## Gallus gallus EXOSC8, Ribosomal RNA-processing protein 43

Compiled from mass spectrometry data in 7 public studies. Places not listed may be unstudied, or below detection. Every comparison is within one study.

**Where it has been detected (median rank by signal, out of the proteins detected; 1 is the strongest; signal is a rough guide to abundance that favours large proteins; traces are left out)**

DT40 cells: rank 1900 of 5100 (2 studies, 1700 to 2100)
bursa of Fabricius (Gallus gallus with Reticuloendotheliosis virus): rank 2200 of 5600 (1 study)
chondrogenic micromass culture: rank 2300 of 5900 (1 study)
midbrain: rank 2400 of 5800 (1 study)
liver: rank 3500 of 5300 (1 study)
brain: rank 3900 of 6300 (1 study)

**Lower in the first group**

chondrogenic micromass cultures from chicken embryonic limb bud chondroprogenitor cells | day 15 vs day 1 of chondrogenic culture | 2.8x (n=3)
chondrogenic micromass cultures from chicken embryonic limb bud chondroprogenitor cells | day 6 vs day 1 of chondrogenic culture | 2.7x (n=3)